Protein composition of non-fibrotic human lung tissue from surgical biopsies (rows 1–222 of 2447)

Surgical lung biopsies from adult patients were ground frozen, lysed in urea and analysed as whole-tissue digests by label-free mass spectrometry. The tissue is healthy lung taken during biopsies of patients with pulmonary hamartoma, a benign lung lesion, and it served as the control for a study of idiopathic pulmonary fibrosis.

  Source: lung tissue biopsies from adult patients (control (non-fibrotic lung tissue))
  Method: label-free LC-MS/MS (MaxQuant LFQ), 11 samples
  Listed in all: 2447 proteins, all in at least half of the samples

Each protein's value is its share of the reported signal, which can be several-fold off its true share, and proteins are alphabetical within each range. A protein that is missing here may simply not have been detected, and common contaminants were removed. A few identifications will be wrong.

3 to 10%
  ACTG1 – Actin, cytoplasmic 2
  ALB – Albumin
  HBA1 – Hemoglobin subunit alpha
  HBB – Hemoglobin subunit beta

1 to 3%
  AHNAK – Neuroblast differentiation-associated protein AHNAK
  ANXA2/ANXA2P2 – Annexin A2
  COL1A1 – Collagen alpha-1(I) chain
  COL6A3 – Collagen alpha-3(VI) chain
  FLNA – Filamin-A
  LMNA – Prelamin-A/C
  MYH9 – Myosin-9
  VIM – Vimentin

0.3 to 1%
  A2M – Alpha-2-macroglobulin
  ACTA2/ACTG2 – Actin, aortic smooth muscle
  ACTN4 – Alpha-actinin-4
  ADH1B – All-trans-retinol dehydrogenase [NAD(+)] ADH1B
  ANXA1 – Annexin A1
  APOA1 – Apolipoprotein A-I
  C3 – Complement C3
  CA1 – Carbonic anhydrase 1
  COL1A2 – Collagen alpha-2(I) chain
  COL3A1 – Collagen alpha-1(III) chain
  COL6A1 – Collagen alpha-1(VI) chain
  COL6A2 – Collagen alpha-2(VI) chain
  ENO1 – Alpha-enolase
  FBN1 – Fibrillin-1
  FGA – Fibrinogen alpha chain
  FGB – Fibrinogen beta chain
  GAPDH – Glyceraldehyde-3-phosphate dehydrogenase
  H1-4 – Histone H1.4
  H2AC20/H2AC18/H2AC14/… – Histone H2A type 2-C
  H2BC13/H2BC14/H2BC15/… – Histone H2B type 1-L
  H4C1 – Histone H4
  HBD – Hemoglobin subunit delta
  HP – Haptoglobin
  HSPG2 – Basement membrane-specific heparan sulfate proteoglycan core protein
  IGHA1 – Immunoglobulin heavy constant alpha 1
  IGHG1 – Immunoglobulin heavy constant gamma 1
  IGKC – Immunoglobulin kappa constant
  KRT19 – Keratin, type I cytoskeletal 19
  KRT8 – Keratin, type II cytoskeletal 8
  LUM – Lumican
  MSN – Moesin
  MYH10 – Myosin-10
  MYH11 – Myosin-11
  MYL6 – Myosin light polypeptide 6
  PGK1 – Phosphoglycerate kinase 1
  PLEC – Plectin
  PPIA – Peptidyl-prolyl cis-trans isomerase A
  PRDX1 – Peroxiredoxin-1
  SERPINA1 – Alpha-1-antitrypsin
  SFTPA2 – Pulmonary surfactant-associated protein A2
  SPTAN1 – Spectrin alpha chain, non-erythrocytic 1
  SPTBN1 – Spectrin beta chain, non-erythrocytic 1
  TAGLN – Transgelin
  TAGLN2 – Transgelin-2
  TGM2 – Protein-glutamine gamma-glutamyltransferase 2
  TLN1 – Talin-1
  TMSB4X – Thymosin beta-4
  TPI1 – Triosephosphate isomerase
  TPM4 – Tropomyosin alpha-4 chain
  TPSAB1/TPSB2 – Tryptase alpha/beta-1
  TUBA1A/TUBA3E – Tubulin alpha-1A chain
  TUBB4B – Tubulin beta-4B chain
  VCL – Vinculin

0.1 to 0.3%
  ACTN1 – Alpha-actinin-1
  AGER – Advanced glycosylation end product-specific receptor
  AHSG – Alpha-2-HS-glycoprotein
  AK1 – Adenylate kinase isoenzyme 1
  ALDH1A1 – Aldehyde dehydrogenase 1A1
  ALDH2 – Aldehyde dehydrogenase, mitochondrial
  ALDOA – Fructose-bisphosphate aldolase A
  ANXA3 – Annexin A3
  ANXA4 – Annexin A4
  ANXA5 – Annexin A5
  ANXA6 – Annexin A6
  AOC3 – Amine oxidase [copper-containing] 3
  APOB – Apolipoprotein B-100
  ARHGDIB – Rho GDP-dissociation inhibitor 2
  ATP5F1A – ATP synthase F(1) complex subunit alpha, mitochondrial
  ATP5F1B – ATP synthase F(1) complex subunit beta, mitochondrial
  BGN – Biglycan
  BLVRB – Flavin reductase (NADPH)
  C4A – Complement C4-A
  CALD1 – Caldesmon
  CALM1 – Calmodulin
  CALR – Calreticulin
  CAP1 – Adenylyl cyclase-associated protein 1
  CAT – Catalase
  CAV1 – Caveolin-1
  CAVIN1 – Caveolae-associated protein 1
  CES1 – Liver carboxylesterase 1
  CFH – Complement factor H
  CFL1 – Cofilin-1
  CLTC – Clathrin heavy chain 1
  COL14A1 – Collagen alpha-1(XIV) chain
  COL4A1 – Collagen alpha-1(IV) chain
  COL4A2 – Collagen alpha-2(IV) chain
  COL6A6 – Collagen alpha-6(VI) chain
  CP – Ceruloplasmin
  CSRP1 – Cysteine and glycine-rich protein 1
  CTSD – Cathepsin D
  DCN – Decorin
  DEFA3/DEFA1 – Neutrophil defensin 3
  DES – Desmin
  DPYSL2 – Dihydropyrimidinase-related protein 2
  DPYSL3 – Dihydropyrimidinase-related protein 3
  EEF1A1/EEF1A1P5 – Elongation factor 1-alpha 1
  EEF2 – Elongation factor 2
  EHD2 – EH domain-containing protein 2
  EZR – Ezrin
  FABP5 – Fatty acid-binding protein 5
  FGG – Fibrinogen gamma chain
  FHL1 – Four and a half LIM domains protein 1
  FLNB – Filamin-B
  FN1 – Fibronectin
  GANAB – Neutral alpha-glucosidase AB
  GC – Vitamin D-binding protein
  GSN – Gelsolin
  GSTP1 – Glutathione S-transferase P
  H3-3A – Histone H3.3
  HMGB1/HMGB1P1 – High mobility group protein B1
  HNRNPA2B1 – Heterogeneous nuclear ribonucleoproteins A2/B1
  HNRNPU – Heterogeneous nuclear ribonucleoprotein U
  HPX – Hemopexin
  HSP90AA1 – Heat shock protein HSP 90-alpha
  HSP90B1 – Endoplasmin
  HSPA1B/HSPA1A – Heat shock 70 kDa protein 1B
  HSPA5 – Endoplasmic reticulum chaperone BiP
  HSPA8 – Heat shock cognate 71 kDa protein
  HSPB1 – Heat shock protein beta-1
  IGHG2 – Immunoglobulin heavy constant gamma 2
  IGHG3 – Immunoglobulin heavy constant gamma 3
  IGHM – Immunoglobulin heavy constant mu
  IGLC2 – Ig lambda-2 chain C regions
  IQGAP1 – Ras GTPase-activating-like protein IQGAP1
  KRT18 – Keratin, type I cytoskeletal 18
  KRT7 – Keratin, type II cytoskeletal 7
  LAMA5 – Laminin subunit alpha-5
  LAMB2 – Laminin subunit beta-2
  LAMC1 – Laminin subunit gamma-1
  LDHA – L-lactate dehydrogenase A chain
  LGALS1 – Galectin-1
  LMNB2 – Lamin-B2
  MYH14 – Myosin-14
  MYO1C – Unconventional myosin-Ic
  NID1 – Nidogen-1
  OGN – Mimecan
  P4HB – Protein disulfide-isomerase
  PDIA3 – Protein disulfide-isomerase A3
  PEBP1 – Phosphatidylethanolamine-binding protein 1
  PFN1 – Profilin-1
  PKM – Pyruvate kinase PKM
  POSTN – Periostin
  PRDX2 – Peroxiredoxin-2
  PRDX5 – Peroxiredoxin-5, mitochondrial
  PRELP – Prolargin
  S100A10 – Protein S100-A10
  S100A6 – Protein S100-A6
  S100A8 – Protein S100-A8
  S100A9 – Protein S100-A9
  SELENBP1 – Methanethiol oxidase
  SLC4A1 – Band 3 anion transport protein
  SOD1 – Superoxide dismutase [Cu-Zn]
  SPTA1 – Spectrin alpha chain, erythrocytic 1
  SPTB – Spectrin beta chain, erythrocytic
  TF – Serotransferrin
  TMSB10 – Thymosin beta-10
  TNS1 – Tensin-1
  TPM1 – Tropomyosin alpha-1 chain
  VCP – Transitional endoplasmic reticulum ATPase
  YWHAB – 14-3-3 protein beta/alpha
  YWHAE – 14-3-3 protein epsilon
  YWHAZ – 14-3-3 protein zeta/delta

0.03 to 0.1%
  APCS – Serum amyloid P-component
  APOA4 – Apolipoprotein A-IV
  ARHGDIA – Rho GDP-dissociation inhibitor 1
  BCAM – Basal cell adhesion molecule
  CA2 – Carbonic anhydrase 2
  CAPG – Macrophage-capping protein
  CAVIN2 – Caveolae-associated protein 2
  CFB – Complement factor B
  CLU – Clusterin
  CRIP2 – Cysteine-rich protein 2
  DYNC1H1 – Cytoplasmic dynein 1 heavy chain 1
  EMILIN1 – EMILIN-1
  GDI2 – Rab GDP dissociation inhibitor beta
  GLUD1/GLUD2 – Glutamate dehydrogenase 1, mitochondrial
  GNAI2 – Guanine nucleotide-binding protein G(i) subunit alpha-2
  H2BC19P/H2BC20P – Putative histone H2B type 2-D
  HLA-B – HLA class I histocompatibility antigen, B alpha chain
  HNRNPK – Heterogeneous nuclear ribonucleoprotein K
  HSD17B4 – Peroxisomal multifunctional enzyme type 2
  HSP90AB1 – Heat shock protein HSP 90-beta
  HSPD1 – 60 kDa heat shock protein, mitochondrial
  ITGB1 – Integrin beta-1
  LAP3 – Cytosol aminopeptidase
  LCP1 – Plastin-2
  LGALS3 – Galectin-3
  LMO7 – LIM domain only protein 7
  LPP – Lipoma-preferred partner
  LTA4H – Leukotriene A-4 hydrolase
  LYZ – Lysozyme C
  MAP4 – Microtubule-associated protein 4
  MIF – Macrophage migration inhibitory factor
  MVP – Major vault protein
  PARK7 – Parkinson disease protein 7
  PDLIM1 – PDZ and LIM domain protein 1
  PGAM1 – Phosphoglycerate mutase 1
  PLG – Plasminogen
  PPIB – Peptidyl-prolyl cis-trans isomerase B
  PPL – Periplakin
  PRDX6 – Peroxiredoxin-6
  RNH1 – Ribonuclease inhibitor
  SERPINC1 – Antithrombin-III
  TKT – Transketolase
  TNXB – Tenascin-X
  TUBB – Tubulin beta chain
  VTN – Vitronectin
  VWF – von Willebrand factor
  WARS1 – Tryptophan--tRNA ligase, cytoplasmic
  WDR1 – WD repeat-containing protein 1

Haemoglobin chains, albumin, immunoglobulins, complement C3 and other plasma proteins rank near the top, as expected for a highly vascular, blood-filled organ. The rest of the top is dominated by structural proteins: actin, vimentin, filamin, the fibrillar collagens I and III, and the collagen VI chains of the interstitial matrix.